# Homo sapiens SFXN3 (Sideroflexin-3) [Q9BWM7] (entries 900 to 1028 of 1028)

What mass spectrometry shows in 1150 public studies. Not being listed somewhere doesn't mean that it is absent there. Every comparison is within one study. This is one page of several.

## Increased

- formalin-fixed paraffin-embedded pancreas tissue from people; acinar cell carcinoma vs normal: 1.7x (n=9)
- formalin-fixed paraffin-embedded pancreas tissue from people; pancreatoblastoma vs normal: 2x (n=9)
- formalin-fixed paraffin-embedded pancreas tissue from people; pancreatic ductal adenocarcinoma vs normal: 2.9x (n=9)
- pancreatic cells differentiated in vitro from human embryonic stem cell line HUES8; day 59 duct-like organoids vs day 13 pancreatic progenitors: 2.4x (n=3)
- human PaTu-8902 pancreatic cancer cells; 500 nM brequinar (7 days) vs DMSO: 1.9x (n=3)
- human PaTu-8902 pancreatic cancer cells; 5 uM brequinar (7 days) vs DMSO: 1.7x (n=3)
- human PaTu-8988T pancreatic cancer cells; 5 uM brequinar (24 h) vs DMSO: 1.3x (n=3)
- patient-derived organoids from metastatic prostate cancer (line B110L); olaparib plus abiraterone vs olaparib alone (24 h): 1.9x (n=2)
- human ReNcell neural stem cells differentiated into neurons; day 8 vs day 0 of neuronal induction, 2D culture: 1.5x (n=2)
- human ReNcell neural stem cells differentiated into neurons; day 18 vs day 0 of neuronal induction, 2D culture: 1.9x (n=2)
- human ReNcell neural stem cells differentiated into neurons; day 8 vs day 0 of neuronal induction, 3D culture: 1.5x (n=2)
- human ReNcell neural stem cells differentiated into neurons; day 18 vs day 0 of neuronal induction, 3D culture: 1.6x (n=2)
- in vitro differentiated human SGBS adipocytes; 10 µM TBBPA vs DMSO (8 days): 1.6x (n=4)
- human SH-SY5Y neuroblastoma cells; retinoic acid (7 days) vs vehicle: 1.6x (n=3)
- human SH-SY5Y neuroblastoma cells; retinoic acid in 10% FBS for 6 days vs undifferentiated: 3x (n=3)
- human SH-SY5Y neuroblastoma cells; retinoic acid then retinoic acid plus TPA in 10% FBS for 6 days vs undifferentiated: 2.3x (n=3)
- human SH-SY5Y neuroblastoma cells; retinoic acid in 3% FBS for 6 days vs undifferentiated: 2x (n=3)
- human SH-SY5Y neuroblastoma cells; retinoic acid then retinoic acid plus TPA in 3% FBS for 6 days vs undifferentiated: 2.1x (n=3)
- human SH-SY5Y neuroblastoma cells; differentiation for 10 days vs undifferentiated, wild type: 1.5x (n=3)
- human SUM159 breast cancer cells; MZ1-resistant vs parental: 1.7x (n=4)
- in vitro stimulated primary human T cells; chronic vs acute stimulation at day 6: 1.6x (n=3)
- in vitro stimulated primary human T cells; chronic vs acute stimulation at day 8: 2.3x (n=3)
- intact dorsal forebrain-enriched telencephalic organoids grown from human H9 embryonic stem cells; day 60 vs day 40: 1.7x (n=3)
- intact dorsal forebrain-enriched telencephalic organoids grown from human H9 embryonic stem cells; day 90 vs day 60: 1.6x (n=3)
- human THP-1 cells; Semliki Forest virus infection vs mock: 1.9x (n=4)
- PMA-differentiated human THP-1 macrophages; MVA infection (12 h) vs mock-infected (12 h): 1.3x (n=2)
- PMA-differentiated human THP-1 macrophages vs human THP-1 cells; PMA-differentiated M0 macrophages vs undifferentiated THP-1 monocytes: 3.5x (n=3)
- human U1 promonocytic cells latently infected with HIV-1; DON vs untreated: 1.4x (n=3)
- human U1 promonocytic cells latently infected with HIV-1; DON plus prostratin vs untreated: 1.5x (n=3)
- human U937 promonocytic cells; DON vs untreated: 1.4x (n=3)
- human U937 promonocytic cells; DON plus prostratin vs untreated: 1.5x (n=3)

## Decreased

- human 22Rv1 prostate cancer cells vs human RWPE-1 benign prostate epithelial cells; 22Rv1 prostate cancer cells vs benign RWPE-1 cells, both in MEM: 5.3x (n=3)
- human A1847 ovarian cancer cells; dBET6-resistant vs parental: 5.9x (n=4)
- primary B cells isolated from human peripheral blood and cultured; EBV infection (2 days) vs uninfected: 1.9x (n=3)
- primary B cells isolated from human peripheral blood and cultured; EBV infection (4 days) vs uninfected: 3.9x (n=3)
- primary B cells isolated from human peripheral blood and cultured; EBV infection (7 days) vs uninfected: 4.6x (n=3)
- primary B cells isolated from human peripheral blood and cultured; EBV infection (14 days) vs uninfected: 3x (n=3)
- primary B cells isolated from human peripheral blood and cultured; EBV infection (28 days) vs uninfected: 2.9x (n=3)
- human BT-549 breast cancer cells vs human MCF-10A breast epithelial cells; BT-549 triple-negative breast cancer cells vs non-tumorigenic MCF-10A cells: 35x (n=9)
- CD34+ bone marrow cells from adults with acute myeloid leukemia; AML1-ETO-positive vs AML1-ETO-negative AML: 4.1x (n=4)
- choroid plexus organoids grown from a human stem cell line; 1% O2 for 24 h then 24 h normoxia vs healthy normoxia: 1.9x (n=9)
- laser-microdissected epithelial cells from human fallopian tube lesions and high-grade serous carcinoma; invasive carcinoma vs FOXJ1-negative epithelium: 1.7x (n=6)
- human HCT116 colorectal cancer cells; BRG1 knockout after 8 months vs early time point: 1.3x (n=2)
- human HDMB03 Group 3 medulloblastoma cells; SMARCA4 knockdown vs control: 1.5x (n=4)
- human HL-60 acute myeloid leukemia cells; venetoclax-azacitidine resistant subline vs parental: 2.5x (n=4)
- human HT-1080 cells; NCGC-6782 (1 µM, 24 h) vs DMSO: 1.6x (n=4)
- human HT-29 colorectal adenocarcinoma cells; 25 µM mitragynine (24 h) vs DMSO vehicle: 2.6x (n=5)
- human HT-29 colorectal adenocarcinoma cells; 50 µM mitragynine (24 h) vs DMSO vehicle: 2.2x (n=5)
- human induced pluripotent stem cells 201B7 vs human dermal fibroblasts HDF1388 in culture; iPSC 201B7 vs parental dermal fibroblasts: quantified only in Fibroblasts (n=3)
- infrarenal abdominal aorta tissue from human adults; aneurysm tissue without thrombus vs control aorta: 1.5x (n=5)
- human K029A melanoma cells; chronic BRAF-inhibitor resistant vs parental, both DMSO-treated: 1.7x (n=3)
- adjacent non-tumour kidney tissue from patients with chromophobe renal cell carcinoma; chromophobe renal cell carcinoma tumour vs adjacent healthy kidney tissue: 2.4x (n=10)
- fresh-frozen tumour tissue from patients with liver or bile duct cancers; hepatocellular carcinoma vs intrahepatic cholangiocarcinoma on normal liver: 6.1x (n=6)
- human LNCaP prostate cancer cells grown as 3D organoids in matrix; apalutamide-resistant vs parental: 1.5x (n=4)
- human LNCaP prostate cancer cells vs human RWPE-1 benign prostate epithelial cells; LNCaP prostate cancer cells vs benign RWPE-1 cells, both in MEM: 1.6x (n=3)
- early-stage non-small cell lung cancer tumours; large cell neuroendocrine carcinoma vs adenocarcinoma: 1.5x (n=10)
- primary non-small cell lung tumours from patients; squamous cell carcinoma vs adenocarcinoma: 1.9x (n=24)
- human MCF7 breast cancer cells; long-term estrogen-deprived (LTED) vs parental, both serum-starved and unstimulated: 5.2x (n=3)
- human MCF7 breast cancer cells; tamoxifen-resistant (TAMR) vs parental, both serum-starved and unstimulated: 3.8x (n=3)
- human MCF7 breast cancer cells; long-term estrogen-deprived (LTED) cells in their own estrogen-free medium vs parental cells in normal medium: 5.5x (n=3)
- human MCF7 breast cancer cells; long-term estrogen deprivation vs parental regular medium: 6.6x (n=3)
- mitochondria isolated from COX4I1-knockout human MOLM-13 leukemia cells; wild-type COX4I1 cDNA vs empty vector: 1.4x (n=3)
- human RD embryonal rhabdomyosarcoma cells; STAU1 knockdown vs control: 1.8x (n=3)
- human induced pluripotent stem cell-derived retinal pigment epithelium monolayers; 48 h after enzymatic dissociation vs undissociated monolayer: 1.3x (n=3)
- human SH-SY5Y neuroblastoma cells; differentiated vs undifferentiated, wild type: 1.9x (n=3)
- sonicate fluid from arthroplasty components removed at revision surgery from people; periprosthetic joint infection vs non-infectious arthroplasty failure: 5.9x (n=24)
- serum-free conditioned medium from PMA-differentiated human THP-1 macrophages; M1 polarisation (IFN-γ and LPS) vs unpolarised M0: 1.7x (n=3)
- human U-2 OS osteosarcoma cells; 32 °C vs 37 °C in non-silencing control cells: 1.5x (n=4)

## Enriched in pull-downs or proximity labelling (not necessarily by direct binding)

- anti-His pull-downs from human A549 lung carcinoma cells transfected with GFP-His-tagged constructs; NCAP-GFP-His pull-down vs GFP-His alone, both untreated: quantified only in NCAP, untreated (n=3)
- anti-FLAG pull-downs from human AC16 cardiomyocytes; FLAG-PLIN5 pull-down vs FLAG-β-Gal pull-down: 6x (n=3)
- anti-FLAG pull-downs from human AC16 cardiomyocytes; FLAG-PLIN5(Δ461-463) pull-down vs FLAG-β-Gal pull-down: 2.8x (n=3)
- anti-GFP pull-downs from human ERCC1-deficient cells expressing GFP constructs; GFP-ERCC1 R156W pull-down vs GFP alone, untreated: 11x (n=4)
- anti-GFP pull-downs from human ERCC1-deficient cells expressing GFP constructs; GFP-ERCC1 R156W pull-down vs GFP alone, after UV: 17x (n=4)
- co-immunoprecipitates from transfected human cells; IL-23alpha co-IP vs empty vector, both UV-irradiated: quantified only in IL-23alpha wt UV (n=3)
- anti-CK1α immunoprecipitates from human cultured cells; wild-type (2 h) CK1α pull-down vs CK1α knockout: 2.2x (n=4)
- neutravidin pull-downs of clicked probe-labeled proteins from human epithelial cancer cells; x-alk-TA probe with UV vs without UV: 2.7x (n=4)
- anti-V5 nanobody pull-downs from Toxoplasma gondii ME49-infected human foreskin fibroblasts; V5-MOSPD2 pull-down vs untagged control pull-down: quantified only in V5-MOSPD2 bait (n=2)
- anti-FLAG pull-downs from human HaCaT keratinocytes expressing FLAG-tagged dengue virus envelope protein; wild-type envelope pull-down vs control pull-down: 5.3x (n=3)
- anti-FLAG pull-downs from human HaCaT keratinocytes expressing FLAG-tagged dengue virus envelope protein; E273T envelope pull-down vs control pull-down: 7.4x (n=3)
- anti-FLAG pull-downs from human HEK293 cells; COX4-FLAG pull-down vs untagged control: quantified only in COX4-FLAG WT (n=3)
- anti-His pull-downs from human HEK293T Flp-In T-REx cells after DSP cross-linking and digitonin lysis; AFG3L2-His pull-down vs cells without His-tagged bait: 2.9x (n=4)
- anti-His pull-downs from human HEK293T Flp-In T-REx cells after DSP cross-linking and digitonin lysis; AFG3L2 E408Q-His pull-down vs cells without His-tagged bait: 3.4x (n=4)
- anti-FLAG pull-downs from human Huh7 cells; ATG7(2) pull-down vs empty vector pull-down: 4x (n=3)
- anti-FLAG pull-downs from human Huh7 cells; ATG7(2) pull-down vs uninduced control pull-down: 3x (n=3)
- anti-FLAG pull-downs from human Huh7 cells expressing FLAG-tagged dengue virus envelope protein; wild-type envelope pull-down vs control pull-down: 10x (n=3)
- anti-FLAG pull-downs from human MDA-MB-231 cells; Flag-UBL3 pull-down vs Flag-UBL3 C113/114A mutant pull-down: 5.1x (n=3)
- streptavidin pull-downs of biotinylated proteins from human MRC-5/hTERT lung fibroblasts expressing TurboID fusions; STAT1-TurboID vs TurboID-GFP, no IFN-α2: 2.6x (n=3)
- streptavidin pull-downs of biotinylated proteins from human MRC-5/hTERT lung fibroblasts expressing TurboID fusions; STAT1-TurboID vs TurboID-GFP, both with IFN-α2 for 120 min: 2x (n=3)
- streptavidin pull-downs of newly synthesized extracellular matrix proteins from human NCI-H358 lung carcinoma cell tumoroids; Ac4GalNAz-labelled pull-down vs vehicle (DMSO) pull-down: 3.6x (n=4)
- streptavidin pull-downs from human cells with doxycycline-induced NRAS Q61R expression after 14 days of senescence induction; 673A-Ald probe pull-down vs DMSO no-probe control: 3x (n=4)
- primary high-grade serous ovarian cancer cells derived from patient ascites and cultured ex vivo; 3D spheres enriched for cancer stem cells vs adherent 2D culture: 2.3x (n=10)
- anti-Flag pull-downs from human SW620 colorectal cancer cells; SLAP-Flag pull-down vs control pull-down: 3.1x (n=3)
- anti-GFP pull-downs from human U2OS cells; GFP-VPS4a pull-down vs GFP control pull-down: 3x (n=3)
- anti-Myc pull-downs from human U87MG glioblastoma cells transfected with Myc-tagged PKC alpha constructs; Myc-PKC alpha wild-type pull-down vs empty vector pull-down: 2.1x (n=3)

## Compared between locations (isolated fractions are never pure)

- Homo sapiens; embryonal carcinoma cells vs foreskin fibroblasts: 8.2x lower (n=3)
- Homo sapiens; primary adipocytes vs stromal vascular fraction: 7.3x lower (n=7)
- extracellular vesicles isolated by density gradient from postmortem brain tissue of individuals with Alzheimer's disease; density fraction 4 (endo-lysosomal-enriched EVs) vs fraction 1 (plasma membrane-enriched EVs): 2.9x higher (n=8)
- extracellular vesicles isolated by density gradient from postmortem brain tissue of individuals with Alzheimer's disease; density fraction 7 (mitochondria-enriched EVs) vs fraction 4 (endo-lysosomal-enriched EVs): 9.7x higher (n=8)
- extracellular vesicles isolated by density gradient from postmortem brain tissue of individuals with Alzheimer's disease; density fraction 8 vs fraction 1: 67x higher (n=5)
- archival FFPE triple-negative breast cancer tissue, laser-microdissected cellular neighborhoods; immune-enriched vs tumor-enriched cellular neighborhood: 5.2x higher (n=4)
- Homo sapiens CD4+ T cells; membrane/organelle fraction vs cytosol, resting cells: 4x higher (n=3)
- Homo sapiens; CD8+ T cells vs B cells: quantified only in CD8 T cells (n=4)
- microdissected layers of human developing neocortex; cortical plate vs ventricular zone: 2.8x higher (n=4, technical repeats)
- Homo sapiens; embryonic stem cells vs foreskin fibroblasts: 13x lower (n=3)
- laser-microdissected epithelial cells from human fallopian tube lesions and high-grade serous carcinoma; FOXJ1-positive vs FOXJ1-negative epithelium: 2.3x higher (n=25)
- laser-capture microdissected formalin-fixed lung tissue from humans; fibroblastic foci vs IPF alveoli: 1.8x higher (n=12)
- Homo sapiens; fibroblasts vs iPSCs: 27x higher (n=3)
- Homo sapiens; foreskin fibroblasts vs H9 embryonic stem cells: 3x higher (n=3)
- Homo sapiens; foreskin fibroblasts vs HS980 embryonic stem cells: 4.5x higher (n=3)
- Homo sapiens foreskin fibroblasts; nuclear vs cytoplasmic fraction, mock-infected: 1.7x lower (n=3)
- Homo sapiens; hepatic stellate cells vs hepatocytes: 100x higher (n=3)
- Homo sapiens; HepG2 cells vs PH5CH hepatocytes: 2.2x lower (n=3)
- Homo sapiens; KURAMOCHI vs OVSAHO cells: 3.3x higher (n=6)
- Homo sapiens; KURAMOCHI vs NIHOVCAR3 cells: 2.7x higher (n=6)
- Homo sapiens; liver sinusoidal endothelial cells vs hepatocytes: 59x higher (n=3)
- Homo sapiens; MCF-7 vs HEK293 cells: 1.9x higher (n=3)
- extracellular vesicles from human MDA-MB-231 breast cancer cells; MoVes vs small EVs: 130x higher (n=3)
- Homo sapiens; monocytes vs CD8+ T cells: 1.7x higher (n=4)
- Homo sapiens; hSYN1::dTomato+ neurons vs SOX2::EGFP+ progenitors at day 40: 1.9x higher (n=3)
- Homo sapiens; hSYN1::dTomato+ neurons vs SOX2::EGFP+ progenitors at day 60: 3.7x higher (n=3)
- Homo sapiens; hSYN1::dTomato+ neurons vs SOX2::EGFP+ progenitors at day 90: 3.4x higher (n=3)
- Homo sapiens; hSYN1::dTomato+ neurons vs SOX2::EGFP+ progenitors at day 120: 2.8x higher (n=3)
- Homo sapiens; PC3 vs 22RV1 cells, both vehicle controls in full medium: 1.6x higher (n=2)
- Homo sapiens; SCC-25 cells vs HSC-6 cells: 1.7x higher (n=3)
- Homo sapiens; skull vs vertebra: 1.8x higher (n=15)
- Homo sapiens trophectoderm stem cells; extruded nanovesicles vs whole cell lysate: 2.6x higher (n=5)
- Homo sapiens trophectoderm stem cells; extracellular vesicles vs whole cell lysate: 3.9x lower (n=6)
- Homo sapiens; whole adipose tissue vs stromal vascular fraction: 2.9x lower (n=7)
- laser-microdissected formalin-fixed post-mortem human brain tissue; white matter vs cortex in control brain: 2.2x lower (n=3)